ATP-dependent RNA helicase (CHLRE_16g662000v5) in Chlamydomonas reinhardtii

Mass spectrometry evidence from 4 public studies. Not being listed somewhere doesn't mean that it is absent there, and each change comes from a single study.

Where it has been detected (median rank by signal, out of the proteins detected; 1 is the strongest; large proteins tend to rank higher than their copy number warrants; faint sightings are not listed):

• cultured cells [rank 3100 of 9200 (2 studies, 2100 to 4000)]

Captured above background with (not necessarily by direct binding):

• HA-tagged uS3 pull-down (chloramphenicol) vs wild-type untagged control pull-down [anti-HA pull-downs from Chlamydomonas reinhardtii cells]: quantified only in uS3 chloramphenicol (n=3)
• uL5c-HA pull-down vs untagged control, both at 25 °C [anti-HA pull-downs of plastid ribosomes (uL5c-HA) from Chlamydomonas reinhardtii CC-1690 cells vs anti-HA pull-downs from Chlamydomonas reinhardtii CC-1690 cells without HA-tagged protein]: quantified only in L5-HA 25C (n=3)
• uL5c-HA pull-down vs untagged control, both after 180 min at 40 °C [anti-HA pull-downs of plastid ribosomes (uL5c-HA) from Chlamydomonas reinhardtii CC-1690 cells vs anti-HA pull-downs from Chlamydomonas reinhardtii CC-1690 cells without HA-tagged protein]: quantified only in L5-HA 180 min heat (n=3)